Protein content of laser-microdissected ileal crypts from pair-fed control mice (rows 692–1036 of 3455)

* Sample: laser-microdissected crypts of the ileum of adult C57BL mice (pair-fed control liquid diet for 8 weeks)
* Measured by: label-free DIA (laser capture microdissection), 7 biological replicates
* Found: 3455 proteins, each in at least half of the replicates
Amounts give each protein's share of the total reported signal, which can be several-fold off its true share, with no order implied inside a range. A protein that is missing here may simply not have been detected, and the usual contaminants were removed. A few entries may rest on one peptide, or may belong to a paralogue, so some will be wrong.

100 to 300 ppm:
gene,name
Abca17,ATP-binding cassette sub-family A member 17
Abcb11,Bile salt export pump
Abcb7,"Iron-sulfur clusters transporter ABCB7, mitochondrial"
Abcb9,ABC-type oligopeptide transporter ABCB9
Acaca,Acetyl-CoA carboxylase 1
Acadvl,"Very long-chain specific acyl-CoA dehydrogenase, mitochondrial"
Acly,ATP-citrate synthase
Aco2,"Aconitate hydratase, mitochondrial"
Acsl1,Long-chain-fatty-acid--CoA ligase 1
Acta1,"Actin, alpha skeletal muscle"
Adam10,Disintegrin and metalloproteinase domain-containing protein 10
Adgre5,Adhesion G protein-coupled receptor E5
Adgrg7,Adhesion G-protein coupled receptor G7
Adpgk,ADP-dependent glucokinase
Afg2a,ATPase family gene 2 protein homolog A
Ahcy,Adenosylhomocysteinase
Aimp1,Aminoacyl tRNA synthase complex-interacting multifunctional protein 1
Aldh18a1,Delta-1-pyrroline-5-carboxylate synthase
Aldh1b1,"Aldehyde dehydrogenase X, mitochondrial"
Aldoa,Fructose-bisphosphate aldolase A
Alg2,"Alpha-1,3/1,6-mannosyltransferase ALG2"
Aoc1,Diamine oxidase [copper-containing]
Ap2a2,AP-2 complex subunit alpha-2
Ap2s1,AP-2 complex subunit sigma
Apoe,Apolipoprotein E
Apoo,MICOS complex subunit Mic26
Arcn1,Coatomer subunit delta
Arfip1,Arfaptin-1
Asah1,Acid ceramidase
Atl2,Atlastin-2
Atl3,Atlastin-3
Atp1b3,Sodium/potassium-transporting ATPase subunit beta-3
Atp5po,"ATP synthase peripheral stalk subunit OSCP, mitochondrial"
Atp8b1,Phospholipid-transporting ATPase IC
B3gnt3,"N-acetyllactosaminide beta-1,3-N-acetylglucosaminyltransferase 3"
Bax,Apoptosis regulator BAX
Baz1b,Tyrosine-protein kinase BAZ1B
Bcs1l,Mitochondrial chaperone BCS1
Blmh,Bleomycin hydrolase
Bnip1,Vesicle transport protein SEC20
C1galt1,Glycoprotein-N-acetylgalactosamine 3-beta-galactosyltransferase 1
C1qbp,"Complement component 1 Q subcomponent-binding protein, mitochondrial"
Ca4,Carbonic anhydrase 4
Cant1,Soluble calcium-activated nucleotidase 1
Cap1,Adenylyl cyclase-associated protein 1
Caprin1,Caprin-1
Cat,Catalase
Cbx3,Chromobox protein homolog 3
Cbx5,Chromobox protein homolog 5
Ccar1,Cell division cycle and apoptosis regulator protein 1
Ccdc162,Coiled-coil domain-containing protein 162
Ccdc47,PAT complex subunit CCDC47
Ccdc90b,"Coiled-coil domain-containing protein 90B, mitochondrial"
Cct4,T-complex protein 1 subunit delta
Cd36,Platelet glycoprotein 4
Cd38,ADP-ribosyl cyclase/cyclic ADP-ribose hydrolase 1
Cd47,Leukocyte surface antigen CD47
Cdc42,Cell division control protein 42 homolog
Cers2,Ceramide synthase 2
Cfl1,Cofilin-1
Clu,Clusterin
Cluh,Clustered mitochondria protein homolog
Cmas,N-acylneuraminate cytidylyltransferase
Cnot1,CCR4-NOT transcription complex subunit 1
Cog2,Conserved oligomeric Golgi complex subunit 2
Col15a1,Collagen alpha-1(XV) chain
Col5a1,Collagen alpha-1(V) chain
Col6a5,Collagen alpha-5(VI) chain
Copb2,Coatomer subunit beta'
Copg1,Coatomer subunit gamma-1
Copg2,Coatomer subunit gamma-2
Cpa4,Carboxypeptidase A4
Cpt2,"Carnitine O-palmitoyltransferase 2, mitochondrial"
Crocc,Rootletin
Cyfip1,Cytoplasmic FMR1-interacting protein 1
Cyp2s1,Cytochrome P450 2S1
Cyp3a13,Cytochrome P450 3A13
Dctn1,Dynactin subunit 1
Ddx27,Probable ATP-dependent RNA helicase DDX27
Ddx50,ATP-dependent RNA helicase DDX50
Derl1,Derlin-1
Dhrs7b,Dehydrogenase/reductase SDR family member 7B
Diaph1,Protein diaphanous homolog 1
Dlat,"Dihydrolipoyllysine-residue acetyltransferase component of pyruvate dehydrogenase complex, mitochondrial"
Dmbt1,Scavenger receptor cysteine-rich domain-containing protein DMBT1
Dnaja1,DnaJ homolog subfamily A member 1
Dnajb11,DnaJ homolog subfamily B member 11
Dnmt1,DNA (cytosine-5)-methyltransferase 1
Dnttip2,Deoxynucleotidyltransferase terminal-interacting protein 2
Dock7,Dedicator of cytokinesis protein 7
Dpy30,Protein dpy-30 homolog
Dsc2,Desmocollin-2
Dtx3l,E3 ubiquitin-protein ligase DTX3L
Ecm1,Extracellular matrix protein 1
Ehd1,EH domain-containing protein 1
Ehd3,EH domain-containing protein 3
Ehhadh,Peroxisomal bifunctional enzyme
Eif2s1,Eukaryotic translation initiation factor 2 subunit 1
Eif2s2,Eukaryotic translation initiation factor 2 subunit 2
Eif3l,Eukaryotic translation initiation factor 3 subunit L
Eif4a1,Eukaryotic initiation factor 4A-I
Eif4a3,Eukaryotic initiation factor 4A-III
Eif5a,Eukaryotic translation initiation factor 5A-1
Elavl1,ELAV-like protein 1
Emc3,ER membrane protein complex subunit 3
Emc7,Endoplasmic reticulum membrane protein complex subunit 7
Epb41l2,Band 4.1-like protein 2
Epb41l3,Band 4.1-like protein 3
Ephx1,Epoxide hydrolase 1
Eps8l2,Epidermal growth factor receptor kinase substrate 8-like protein 2
Epx,Eosinophil peroxidase
Erg28,Ergosterol biosynthetic protein 28 homolog
Ergic3,Endoplasmic reticulum-Golgi intermediate compartment protein 3
Esyt2,Extended synaptotagmin-2
Fads2,Acyl-CoA 6-desaturase
Faf2,FAS-associated factor 2
FAM120A,Constitutive coactivator of PPAR-gamma-like protein 1
Fasn,Fatty acid synthase
Fbln5,Fibulin-5
Fgb,Fibrinogen beta chain
Filip1l,Filamin A-interacting protein 1-like
Fis1,Mitochondrial fission 1 protein
Fkbp8,Peptidyl-prolyl cis-trans isomerase FKBP8
Flnc,Filamin-C
Fmo2,Dimethylaniline monooxygenase [N-oxide-forming] 2
Fut8,"Alpha-(1,6)-fucosyltransferase"
Galnt4,Polypeptide N-acetylgalactosaminyltransferase 4
Ganab,Neutral alpha-glucosidase AB
Gars1,Glycine--tRNA ligase
Gatad2a,Transcriptional repressor p66 alpha
Gdi2,Rab GDP dissociation inhibitor beta
Gnas,Guanine nucleotide-binding protein G(s) subunit alpha isoforms short
Got2,"Aspartate aminotransferase, mitochondrial"
Gpr107,Protein GPR107
Gsdmd,Gasdermin-D
Gsdme,Gasdermin-E
Gsr,"Glutathione reductase, mitochondrial"
Gtpbp4,GTP-binding protein 4
Gvin1,Interferon-induced very large GTPase 1
H1-0,Histone H1.0
Hcfc1,Host cell factor 1
Hdac1,Histone deacetylase 1
Hnrnph1,Heterogeneous nuclear ribonucleoprotein H
Hook2,Protein Hook homolog 2
Hprt1,Hypoxanthine-guanine phosphoribosyltransferase
Hsp90aa1,Heat shock protein HSP 90-alpha
Ier5,Immediate early response gene 5 protein
Ifitm2,Interferon-induced transmembrane protein 2
Ifngr1,Interferon gamma receptor 1
Igkc,Immunoglobulin kappa constant
Itga3,Integrin alpha-3
Itgb4,Integrin beta-4
Kat6a,Histone acetyltransferase KAT6A
Keap1,Kelch-like ECH-associated protein 1
Lad1,Ladinin-1
Larp1,La-related protein 1
Lgals1,Galectin-1
Lima1,LIM domain and actin-binding protein 1
Lpcat3,Lysophospholipid acyltransferase 5
Lpp,Lipoma-preferred partner homolog
Lrpprc,"Leucine-rich PPR motif-containing protein, mitochondrial"
Lyn,Tyrosine-protein kinase Lyn
Man1a1,"Mannosyl-oligosaccharide 1,2-alpha-mannosidase IA"
Man1a2,"Mannosyl-oligosaccharide 1,2-alpha-mannosidase IB"
Man2a2,Alpha-mannosidase 2x
Map4,Microtubule-associated protein 4
Mapk13,Mitogen-activated protein kinase 13
Matr3,Matrin-3
Mcam,Cell surface glycoprotein MUC18
Mcm2,DNA replication licensing factor MCM2
Mdh1,"Malate dehydrogenase, cytoplasmic"
Mdh2,"Malate dehydrogenase, mitochondrial"
Mep1b,Meprin A subunit beta
Mettl26,Methyltransferase-like 26
Mia2,Melanoma inhibitory activity protein 2
Mpc1,Mitochondrial pyruvate carrier 1
Mta2,Metastasis-associated protein MTA2
Mthfd1,"C-1-tetrahydrofolate synthase, cytoplasmic"
Mtrex,Exosome RNA helicase MTR4
Mylk,"Myosin light chain kinase, smooth muscle"
Myo1b,Unconventional myosin-Ib
Ncam1,Neural cell adhesion molecule 1
Ndufb4,NADH dehydrogenase [ubiquinone] 1 beta subcomplex subunit 4
Ndufs2,"NADH dehydrogenase [ubiquinone] iron-sulfur protein 2, mitochondrial"
Nedd4,E3 ubiquitin-protein ligase NEDD4
Nid2,Nidogen-2
Nolc1,Nucleolar and coiled-body phosphoprotein 1
Nomo1,BOS complex subunit NOMO1
Npepps,Puromycin-sensitive aminopeptidase
Nt5c3b,7-methylguanosine phosphate-specific 5'-nucleotidase
Nup160,Nuclear pore complex protein Nup160
Oat,"Ornithine aminotransferase, mitochondrial"
Ociad1,OCIA domain-containing protein 1
Osbp,Oxysterol-binding protein 1
Pcca,"Propionyl-CoA carboxylase alpha chain, mitochondrial"
Pcyt1a,Choline-phosphate cytidylyltransferase A
Pdcd6ip,Programmed cell death 6-interacting protein
Pdia4,Protein disulfide-isomerase A4
Pgd,"6-phosphogluconate dehydrogenase, decarboxylating"
Phgdh,D-3-phosphoglycerate dehydrogenase
Pigk,GPI-anchor transamidase
Pigs,GPI-anchor transamidase component PIGS
Plpp3,Phospholipid phosphatase 3
Plxnb2,Plexin-B2
Pnn,Pinin
Polr2a,DNA-directed RNA polymerase II subunit RPB1
Polr2b,DNA-directed RNA polymerase II subunit RPB2
Pon2,Serum paraoxonase/arylesterase 2
Ppia,Peptidyl-prolyl cis-trans isomerase A
Prdx5,"Peroxiredoxin-5, mitochondrial"
Prkar2a,cAMP-dependent protein kinase type II-alpha regulatory subunit
Prkcsh,Glucosidase 2 subunit beta
Prpf19,Pre-mRNA-processing factor 19
Prpf3,U4/U6 small nuclear ribonucleoprotein Prp3
Prpf40a,Pre-mRNA-processing factor 40 homolog A
Prxl2a,Peroxiredoxin-like 2A
Psma1,Proteasome subunit alpha type-1
Psma7,Proteasome subunit alpha type-7
Psmb1,Proteasome subunit beta type-1
Psmb7,Proteasome subunit beta type-7
Psmb9,Proteasome subunit beta type-9
Psmd1,26S proteasome non-ATPase regulatory subunit 1
Psmd12,26S proteasome non-ATPase regulatory subunit 12
Ptbp1,Polypyrimidine tract-binding protein 1
Ptgfrn,Prostaglandin F2 receptor negative regulator
Ptgs1,Prostaglandin G/H synthase 1
Ptprc,Receptor-type tyrosine-protein phosphatase C
Rab14,Ras-related protein Rab-14
Rab25,Ras-related protein Rab-25
Rab5b,Ras-related protein Rab-5B
Rab8a,Ras-related protein Rab-8A
Rab8b,Ras-related protein Rab-8B
Rala,Ras-related protein Ral-A
Ralb,Ras-related protein Ral-B
Ranbp9,Ran-binding protein 9
Rangap1,Ran GTPase-activating protein 1
Rbbp4,Histone-binding protein RBBP4
Rbm25,RNA-binding protein 25
Rdh11,Retinol dehydrogenase 11
Rer1,Protein RER1
Rhog,Rho-related GTP-binding protein RhoG
Rmdn3,Regulator of microtubule dynamics protein 3
Rnps1,RNA-binding protein with serine-rich domain 1
Rpl10l/Rpl10,Large ribosomal subunit protein uL16-like
Rpl21,Large ribosomal subunit protein eL21
Rps10,Small ribosomal subunit protein eS10
Rps20,Small ribosomal subunit protein uS10
Rps24,Small ribosomal subunit protein eS24
Rps27,Small ribosomal subunit protein eS27
Rsl1d1,Ribosomal L1 domain-containing protein 1
Rtcb,RNA-splicing ligase RtcB homolog
Rtn1,Reticulon-1
Rtn3,Reticulon-3
Safb,Scaffold attachment factor B1
Samhd1,Deoxynucleoside triphosphate triphosphohydrolase SAMHD1
Sar1b,Small COPII coat GTPase SAR1B
Scamp2,Secretory carrier-associated membrane protein 2
Scarb2,Lysosome membrane protein 2
Scrib,Protein scribble homolog
Sdha,"Succinate dehydrogenase [ubiquinone] flavoprotein subunit, mitochondrial"
Sec63,Translocation protein SEC63 homolog
Sf3a1,Splicing factor 3A subunit 1
Sf3b3,Splicing factor 3B subunit 3
Slc12a7,Solute carrier family 12 member 7
Slc1a5,Neutral amino acid transporter B(0)
Slc35b1,Solute carrier family 35 member B1
Slc35b2,Adenosine 3'-phospho 5'-phosphosulfate transporter 1
Slc39a11,Zinc transporter ZIP11
Slc51b,Organic solute transporter subunit beta
Slc7a5,Large neutral amino acids transporter small subunit 1
Smarca4,SWI/SNF-related matrix-associated actin-dependent regulator of chromatin subfamily A member 4
Smarcb1,SWI/SNF-related matrix-associated actin-dependent regulator of chromatin subfamily B member 1
Smc2,Structural maintenance of chromosomes protein 2
Smchd1,Structural maintenance of chromosomes flexible hinge domain-containing protein 1
Smpd2,Sphingomyelin phosphodiesterase 2
Smpd3,Sphingomyelin phosphodiesterase 3
Snap23,Synaptosomal-associated protein 23
Snrnp70,U1 small nuclear ribonucleoprotein 70 kDa
Snrpb/Snrpn,Small nuclear ribonucleoprotein-associated protein B
Snrpd2,Small nuclear ribonucleoprotein Sm D2
Snx1,Sorting nexin-1
Snx2,Sorting nexin-2
Snx5,Sorting nexin-5
Spen,Msx2-interacting protein
Sptlc2,Serine palmitoyltransferase 2
Srpra,Signal recognition particle receptor subunit alpha
Srsf10,Serine/arginine-rich splicing factor 10
Srsf7,Serine/arginine-rich splicing factor 7
Steap3,Metalloreductase STEAP3
Stim1,Stromal interaction molecule 1
Stom,Stomatin
Stoml2,"Stomatin-like protein 2, mitochondrial"
Stx12,Syntaxin-12
Stx7,Syntaxin-7
Stxbp1,Syntaxin-binding protein 1
Sumo1,Small ubiquitin-related modifier 1
Syne2,Nesprin-2
Synj2bp,Synaptojanin-2-binding protein
Tcp1,T-complex protein 1 subunit alpha
Tep1,Telomerase protein component 1
Tf,Serotransferrin
Tgfb1i1,Transforming growth factor beta-1-induced transcript 1 protein
Thoc1,THO complex subunit 1
Timm17b,Mitochondrial import inner membrane translocase subunit Tim17-B
Tm9sf1,Transmembrane 9 superfamily member 1
Tmbim6,Bax inhibitor 1
Tmed5,Transmembrane emp24 domain-containing protein 5
Tmem11,"Transmembrane protein 11, mitochondrial"
Tmem126a,Transmembrane protein 126A
Tmem14c,Transmembrane protein 14C
Tmem205,Transmembrane protein 205
Tmem214,Transmembrane protein 214
Tmem43,Transmembrane protein 43
Tmem45b,Transmembrane protein 45B
Tmem70,"Transmembrane protein 70, mitochondrial"
Tmprss4,Transmembrane protease serine 4
Tmx3,Protein disulfide-isomerase TMX3
Tnc,Tenascin
Tomm20,Mitochondrial import receptor subunit TOM20 homolog
Tor1aip2,Torsin-1A-interacting protein 2
Tpd52,Tumor protein D52
Trim23,E3 ubiquitin-protein ligase TRIM23
Trir,Telomerase RNA component interacting RNase
Trp53i11,Tumor protein p53-inducible protein 11
Ttc21b,Tetratricopeptide repeat protein 21B
Tubb2b,Tubulin beta-2B chain
Tubb6,Tubulin beta-6 chain
Txndc5,Thioredoxin domain-containing protein 5
U2af1,Splicing factor U2AF 35 kDa subunit
Ubr4,E3 ubiquitin-protein ligase UBR4
Ufl1,E3 UFM1-protein ligase 1
Upf1,Regulator of nonsense transcripts 1
Usp5,Ubiquitin carboxyl-terminal hydrolase 5
Vamp3/Vamp2,Vesicle-associated membrane protein 3
Vapb,Vesicle-associated membrane protein-associated protein B
Vars1,Valine--tRNA ligase
Vps16,Vacuolar protein sorting-associated protein 16 homolog
Vti1b,Vesicle transport through interaction with t-SNAREs homolog 1B
Wls,Protein wntless homolog
Xpo1,Exportin-1
Yipf1,Protein YIPF1
Yipf3,Protein YIPF3
Ywhae,14-3-3 protein epsilon
Ywhag,14-3-3 protein gamma
Ywhaq,14-3-3 protein theta